Mus musculus Interferon-inducible GTPase 1 (Iigp1)

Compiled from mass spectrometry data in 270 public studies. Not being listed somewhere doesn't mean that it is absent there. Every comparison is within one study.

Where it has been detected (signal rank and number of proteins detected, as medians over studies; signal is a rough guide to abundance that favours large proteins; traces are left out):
* cecal submucosal edema; rank 85 of 2100 (1 study)
* pericytes; rank 360 of 5000 (1 study)
* liver sinusoidal endothelial cells; rank 450 of 6500 (1 study)
* kidney abscess (Mus musculus with Staphylococcus aureus); rank 310 of 2100 (1 study)
* kidney glomerulus; rank 780 of 8800 (1 study)
* spinal cord macrophages; rank 820 of 8400 (1 study)
* lung tumor; rank 680 of 5500 (1 study)
* liver endothelial cells; rank 620 of 4100 (1 study)
* liver; rank 700 of 4500 (93 studies, middle half 540 to 880)
* abscess interface (Mus musculus with Staphylococcus aureus); rank 520 of 2200 (1 study)
* lymph node T cells; rank 970 of 7000 (1 study)
* colon; rank 1000 of 7500 (5 studies, 450 to 1200)
* Th17 cells; rank 920 of 6000 (1 study)
* colon epithelium (Mus musculus with Citrobacter rodentium); rank 1000 of 6300 (1 study)
* hepatocytes; rank 990 of 5300 (4 studies, 480 to 1700)
* colon epithelial cells; rank 1200 of 6800 (3 studies, 1100 to 1700)
* cortical thymic epithelial cells; rank 880 of 2900 (1 study)
* splenic CD4+ T cells; rank 700 of 1700 (1 study)
* primary hepatocytes; rank 1200 of 4900 (2 studies, 990 to 1400)
* colon (Mus musculus with Citrobacter rodentium); rank 1300 of 4700 (1 study)
* splenic red pulp macrophages; rank 1600 of 6400 (1 study)
* skin fibroblasts; rank 1500 of 5400 (1 study)
* hepatocellular carcinoma tumor; rank 670 of 1100 (1 study)
* CD8+ T cells; rank 1700 of 6700 (11 studies, middle half 1500 to 2500)
* activated splenocytes; rank 1600 of 5000 (1 study)
* muscle; rank 1300 of 3500 (1 study)
* right ventricle; rank 1600 of 4800 (4 studies, 1100 to 2300)
* spleen; rank 2000 of 7000 (10 studies, middle half 1400 to 3000)
* liver-recruited macrophages; rank 1600 of 4600 (1 study)
* adipose tissue; rank 1900 of 6500 (1 study)
* lung; rank 1900 of 6000 (16 studies, middle half 1500 to 2800)
* bone marrow-derived macrophages; rank 1900 of 6200 (5 studies, 450 to 4100)
* mesangial cells; rank 1500 of 3500 (1 study)
* left atrium; rank 1900 of 5300 (2 studies, 1700 to 2100)
* subcutaneous white adipose tissue; rank 2100 of 6100 (3 studies, 1900 to 2700)
* heart left ventricle; rank 1900 of 5000 (3 studies, 1400 to 2600)
* right atrium; rank 2000 of 5500 (2 studies, 1600 to 2500)
* T-cell blasts; rank 1800 of 4100 (1 study)
* kidney cortex; rank 1200 of 1800 (1 study)
* glomerular endothelial cells; rank 1800 of 4000 (1 study)
* visceral adipose tissue; rank 2700 of 8700 (1 study)
* subcutaneous adipose tissue; rank 2300 of 6200 (2 studies, 2300 to 2400)
* small intestine; rank 2300 of 6000 (2 studies)
* peritoneal macrophages; rank 2500 of 6800 (1 study)
* activated CD4+ T cells; rank 2000 of 4400 (1 study)
* cardiomyocytes; rank 2200 of 5500 (3 studies, 750 to 2500)
* gonadal white adipocytes; rank 2700 of 7600 (1 study)
* CD4+ T cells; rank 2600 of 7100 (7 studies, 900 to 4400)
* glomeruli; rank 3100 of 9700 (1 study)
* γδT17 cells; rank 2600 of 6100 (1 study)
* kidney; rank 2400 of 5200 (13 studies, middle half 2100 to 3100)
* glomerulus; rank 2400 of 5000 (2 studies, 1800 to 3000)
* forebrain; rank 3000 of 7600 (1 study)
* cytotoxic T cells; rank 2800 of 6600 (5 studies, 550 to 3700)
* thymus; rank 3100 of 7900 (2 studies, 3100 to 3200)
* brain endothelial cells; rank 2300 of 4300 (4 studies, 930 to 3200)
* astrocytes; rank 2900 of 6800 (2 studies, 2300 to 3600)
* heart; rank 2400 of 4400 (16 studies, middle half 1700 to 2900)
* left ventricle; rank 2600 of 4800 (5 studies, 980 to 2900)
* epididymal white adipose tissue; rank 2800 of 5900 (2 studies, 2700 to 3000)
* gastric epithelial cells; rank 2500 of 4400 (1 study)
* intestinal epithelial cells; rank 3200 of 7300 (1 study)
* preosteoclasts; rank 2900 of 5600 (1 study)
* gonadal adipose tissue; rank 3100 of 6400 (1 study)
* induced regulatory T cells; rank 2400 of 3800 (1 study)
* brown adipose tissue; rank 3000 of 5300 (6 studies, 2300 to 3600)
* stomach; rank 3600 of 7700 (3 studies, 3400 to 5800)
* cortex; rank 3500 of 6700 (1 study)
* aorta; rank 3000 of 4800 (1 study)
* Th2 cells; rank 3800 of 7200 (1 study)
* bone marrow; rank 4000 of 7600 (2 studies, 3300 to 4600)
* T cells; rank 3800 of 6800 (2 studies, 3500 to 4100)
* kidney tubules; rank 3600 of 6100 (2 studies, 3400 to 3800)
* large intestine; rank 4000 of 7300 (1 study)
* thoracic aorta; rank 4200 of 7900 (1 study)
* pancreas; rank 4300 of 7900 (1 study)
* ovary; rank 4000 of 6900 (2 studies, 3900 to 4100)
* ileum; rank 4100 of 6100 (1 study)
* diaphragm; rank 4300 of 6100 (1 study)
* podocytes; rank 4700 of 7400 (1 study)
* intestine; rank 4900 of 7800 (2 studies, 4600 to 5300)
* mammary xenograft tumor (Homo sapiens with Mus musculus); rank 5600 of 8300 (1 study)

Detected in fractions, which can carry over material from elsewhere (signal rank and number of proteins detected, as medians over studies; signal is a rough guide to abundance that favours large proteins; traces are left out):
* brain, amyloid plaques; rank 93 of 610 (1 study)
* liver, cytoplasm; rank 410 of 6600 (1 study)
* T-cell blasts, exosomes; rank 480 of 3100 (1 study)
* T-cell blasts, T-cell immunological synaptosomes; rank 510 of 3300 (1 study)
* liver, post-nuclear supernatant; rank 680 of 3800 (1 study)
* liver, mitochondria; rank 670 of 2700 (1 study)
* brain microvessels, microvascular fragments; rank 1200 of 9100 (1 study)
* heart, membranes; rank 950 of 4900 (1 study)
* heart, mitochondria; rank 800 of 3000 (1 study)
* heart, decellularized extracellular matrix; rank 750 of 2600 (1 study)
* liver, membranes; rank 990 of 3500 (1 study)
* liver, nuclear extract; rank 1500 of 6500 (1 study)

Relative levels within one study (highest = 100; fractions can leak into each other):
* right ventricle 100, left atrium 72, right atrium 54, left ventricle 40
* liver 100, brain 7, kidney 7
* liver 100, kidney 24, brain 17
* liver 100, lung 31, spleen 23, small intestine 20, down to gonadal adipose tissue 13

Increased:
* B cells purified from lymph nodes of adult C57BL/6 mice | anti-CD40 + IL-4 (40 h) vs naive | quantified only in CD40 + IL-4 (n=3)
* B cells purified from lymph nodes of adult C57BL/6 mice | anti-IgM (40 h) vs naive | quantified only in IgM (n=3)
* B cells purified from lymph nodes of adult C57BL/6 mice | anti-IgM + anti-CD40 (40 h) vs naive | quantified only in IgM + CD40 (n=3)
* B cells purified from lymph nodes of adult C57BL/6 mice | anti-IgM + anti-CD40 + IL-4 (40 h) vs naive | quantified only in IgM + CD40 + IL-4 (n=3)
* B cells purified from lymph nodes of adult C57BL/6 mice | anti-IgM + IL-4 (40 h) vs naive | quantified only in IgM + IL-4 (n=3)
* blood plasma of haptoglobin-knockout mice | 12 days after Trypanosoma brucei brucei infection vs before infection, in haptoglobin-knockout mice | quantified only in Hp-/-, infected (n=3)
* cytoplasmic fraction of bone marrow cells from INR leukemic mice co-cultured with bone marrow endothelial cells | Compound 27 Elovl1 inhibitor (5 days) vs vehicle | 4.1x (n=3)
* membrane fraction of bone marrow cells from INR leukemic mice co-cultured with bone marrow endothelial cells | Compound 27 Elovl1 inhibitor (7 days) vs vehicle | 2.4x (n=3)
* bone marrow-derived macrophages from mice | LPS (6 h) vs untreated, wild type | quantified only in WT LPS 6h (n=3)
* bone marrow-derived macrophages from mice | LPS (24 h) vs untreated, wild type | quantified only in WT LPS 24h (n=3)
* bone marrow-derived macrophages from mice | LPS (48 h) vs untreated, wild type | quantified only in WT LPS 48h (n=3)
* bone marrow-derived macrophages of C57BL/6 mice differentiated in culture with CSF1 | LPS vs untreated | quantified only in LPS (n=3)
* bone marrow-derived macrophages differentiated in vitro with M-CSF from C57BL/6J mice | LPS (10 ng/ml, 24 h) vs untreated | 8x (n=4)
* primary CD4+ T cells from mice transduced with an empty vector | CD3/CD28 activation for 24 h vs non-stimulated, empty vector | 1.6x (n=4)
* mouse CD8 T cells activated and expanded in culture for 8 days | SGC-0946 vs DMSO | 1.8x (n=4)
* CD8+ T cells from wild-type mice | CD3/CD28 stimulation for 48 h vs not stimulated, Foxk1 knockout | 11x (n=4)
* FFPE colon tissue of mice | DSS colitis vs untreated | quantified only in DSS (n=3)
* decellularized extracellular matrix of colon from mice | DSS colitis day 10 vs healthy | 3.9x (n=5)
* EpCAM+ colonic epithelial cells sorted from distal colon of C57BL/6 mice | wild-type C. rodentium-attached cells (6 dpi) vs uninfected | 5.9x (n=3)
* EpCAM+ colonic epithelial cells sorted from distal colon of C57BL/6 mice | CRM12 C. rodentium-attached cells (6 dpi) vs uninfected | 3x (n=3)
* distal colon of mice | treated vs untreated | 31x (n=8)
* duodenum of adult MCPT5Cre x ST2f/f mast cell ST2 conditional knockout mice | Hpb infection (day 14) vs naive, in mast cell ST2 cKO mice | 1.8x (n=4)
* epididymal visceral white adipose tissue of mice | 8 weeks high-fat diet vs 8 weeks regular chow | 4.2x (n=5)
* forepaws of mice | RDEB vs wild type, 3-4 weeks old | quantified only in RDEB 4 wk (n=3)
* organotypic hippocampal slice cultures from C57BL/6 mouse pups | Sindbis-eGFP vector (72 h) vs PBS injection | quantified only in Sindbis 72 h (n=6)
* intestinal epithelial cells isolated from the colon of mice | wild-type Citrobacter rodentium infection vs uninfected | 7.8x (n=2)
* intestinal epithelial cells isolated from the colon of mice | infection with Citrobacter rodentium lacking Map and EspF vs uninfected | 4.7x (n=2)
* kidney of adult mice | unilateral ureteral obstruction vs sham operation | quantified only in UUO (n=5)
* kidney of C57BL/6J mice | 4 weeks vs 1 week of age | 3.3x (n=10)
* kidney of adult male C57BL/6 mice | sepsis-associated acute kidney injury vs sepsis without kidney injury, both 24 h after LPS | 5.9x (n=6)
* kidney of mice with hepatocyte-specific Uox deletion and control mice | liver-specific Uox knockout vs control | 1.6x (n=6)
* Lin-negative leukemia stem cells sorted from spleens of leukemic mice | Slc6a6 (TauT) knockout vs wild type | 3.5x (n=5)
* liver of mice | HPRT1 DsiRNA lipid nanoparticles vs no lipid nanoparticles, wild type | 3.3x (n=3)
* liver of mice | HPRT1 DsiRNA lipid nanoparticles vs no lipid nanoparticles, LDLR knockout | 5.1x (n=3)
* peptidisc membrane protein library from liver of mice | high-fat diet with ethanol in drinking water vs untreated | 3.9x (n=3)
* liver of adult mice fed a high-fat, high-fructose, high-cholesterol (HFFC) diet | arachidonic acid-rich ARASCO oil diet vs standard HFFC diet, in Faah S268D knock-in mice | 1.7x (n=7)
* liver of adult mice | ACE2 knockout vs wild type | 1.8x (n=4)
* lung of adult male C57BL/6 mice | LPS vs saline control | 3x (n=3)
* lung of adult male C57BL/6 mice | LPS plus insulin vs saline control | 2.9x (n=3)
* mouse macrophages in culture | Neisseria OMVs (50 µg/mL, 24 h) vs PBS | 3.5x (n=3)
* CD11b-positive microglia isolated from cerebrum of mice | APP NL-G-F knock-in vs wild type, 12 months old | 6.2x (n=3)
* small extracellular vesicles secreted by mouse MIN6 beta cells | EVs from cytokine-treated cells vs EVs from untreated cells | quantified only in cytokine EVs (n=3)
* neural retina of mice at postnatal day 18 | rd10 (vehicle-treated) vs normal C57BL/6J | quantified only in rd10 vehicle (n=4)
* proximal colon of mice | treated vs untreated | 28x (n=8)
* sciatic nerve of C57BL/6J mice | 14-week-old vs 4-week-old females | 1.9x (n=3)
* spleen of C57BL/6J mice | 4 weeks vs 1 week of age | 3.8x (n=10)
* testis of six-week-old male C57 mice | NHWD870 (4 mg/kg, 3 weeks) vs untreated | 1.5x (n=3)
* in vitro-expanded IL-17-producing γδ T cells from mouse lymph nodes | IL-1β and IL-23 (psoriatic) vs IL-7 alone (homeostatic) | 4.3x (n=12)

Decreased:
* bone marrow-derived macrophages of C57BL/6 mice differentiated in culture with CSF1 | dexamethasone with LPS vs LPS alone | 2.8x (n=3)
* bone marrow-derived macrophages of C57BL/6 mice differentiated in culture with CSF1 | CpdA with LPS vs LPS alone | 4.8x (n=3)
* bone marrow-derived macrophages differentiated in vitro with M-CSF from C57BL/6J mice | LPS plus dexamethasone vs LPS alone (24 h) | 3x (n=4)
* mouse CD8 T cells activated and expanded in culture for 8 days | Dot1l knockout vs wild type | 2.1x (n=4)
* in vitro-differentiated OT-I effector cytotoxic T lymphocytes from mouse splenocytes | actinomycin D vs DMSO in anti-CD3-stimulated cells (4 h) | 2.3x (n=4)
* heart tissue of mice | heterozygous Chchd10 mutant knock-in vs wild type | 1.7x (n=4)
* heart of young mice | cardiac-specific Cox10 knockout vs wild type | 2.4x (n=5)
* heart tissue of adult mice (db/m or db/db, C57BLKS/J background) | db/db diabetes vs lean db/m, both treated with AAV9-GFP | quantified only in db/m + GFP (n=4)
* liver of C57BL/6N-background mice | Apc/Smad4 intestinal cancer cachexia vs wild-type littermates, females | 1.7x (n=2)
* liver of adult C57BL/6 mice | NRF1 knockout vs control | 2.5x (n=12)
* liver of mice | long-acting glucagon analogue vs vehicle, chow diet | 2.6x (n=4)
* preosteoclasts derived from mouse bone marrow cells cultured with M-CSF | RANKL vs no RANKL, both with M-CSF and arginine | 1.8x (n=4)
* RAW264.7-Dox-Cas9 mouse macrophage cells with Cas9 induced by doxycycline | Psmb7 knockout vs ROSA control knockout, both stimulated with LPS | 1.8x (n=3)
* right ventricle of mice | Pkp2 conditional knockout vs control | 1.5x (n=5)
* sciatic nerve of 4-week-old male mice | spared nerve injury vs sham surgery, 7 days after | 2.2x (n=6)
* flow-sorted splenic CD4+ T cells from Plasmodium chabaudi-infected mice at day 6 of infection | activated (CD11a-positive) vs control (CD11a-negative) CD4+ T cells, in wild-type mice | 1.6x (n=3)
* subcutaneous white adipose tissue of male C57BL/6J mice | cold (5 °C) vs thermoneutral (30 °C), 3 weeks | 1.6x (n=5)

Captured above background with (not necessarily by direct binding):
* Strep-Tactin pull-downs from expanded primary CD4+ T cells of mice | Tim-3-OST pull-down vs wild-type control pull-down, pervanadate for 30 s | quantified only in Tim-3 30 s (n=3)
* anti-FLAG pull-downs from conditionally immortalized mouse podocytes (hsMPs) expressing 3XFLAG-tagged protein | 3XFLAG-YAP pull-down vs 3XFLAG-Ruby pull-down | 2.4x (n=5)

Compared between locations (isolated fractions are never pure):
* laser-microdissected brain tissue regions of mice | amyloid plaques vs adjacent tissue, in APPPS1-21 mice | 9.3x higher (n=6)
* Mus musculus | isolated brain endothelial cells vs full brain tissue | quantified only in Brain endothelial cells (n=4)
* Mus musculus | kidney vs brain | 1.3x higher (n=2)
* Mus musculus nuclear extract | kidney vs liver, ZT4 | 22x lower (n=3)
* Mus musculus nuclear extract | kidney vs liver, ZT7 | 14x lower (n=3)
* Mus musculus nuclear extract | kidney vs liver, ZT10 | 21x lower (n=3)
* Mus musculus | abscess vs cortex, 4 days post infection | 9.4x higher (n=3)
* heart tissue of mice | left atrium vs left ventricle | 1.8x higher (n=3)
* Mus musculus | liver vs brain | 14x higher (n=2)
* Mus musculus liver | pericentric heterochromatin vs whole nuclei, liver | quantified only in liver nuclei (n=3)
* Mus musculus | liver vs brain | 5.7x higher (n=2)
* Mus musculus membranes | lung vs liver | 17x lower (n=3)
* Mus musculus nuclear extract | lung vs liver, ZT7 | 4x lower (n=3)
* Mus musculus nuclear extract | lung vs liver, ZT10 | 11x lower (n=3)
* Mus musculus | pDC vs cDC1 | 5.3x higher (n=4)
* heart tissue of mice | right atrium vs right ventricle | 1.9x lower (n=3)
* Mus musculus T-cell blasts | TIS vs parental cell lysate | 11x higher (n=3)
* Mus musculus T-cell blasts | exosomes vs parental cell lysate | 18x higher (n=3)
* Mus musculus T-cell blasts | TIS vs parental cell lysate | 14x higher (n=3)
* Mus musculus T-cell blasts | exosomes vs parental cell lysate | 7.8x higher (n=3)

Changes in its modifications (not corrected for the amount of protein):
* K101 ubiquitination (K-ε-GG remnant) (Q9QZ85): liver of mice | high-fat diet vs low-fat diet | 3.7x higher (n=5)
* K204 ubiquitination (K-ε-GG remnant) (Q9QZ85): liver of mice | high-fat diet vs low-fat diet | 3.3x higher (n=5)
* K407 ubiquitination (K-ε-GG remnant) (Q9QZ85): liver of mice | high-fat diet vs low-fat diet | 4.4x higher (n=5)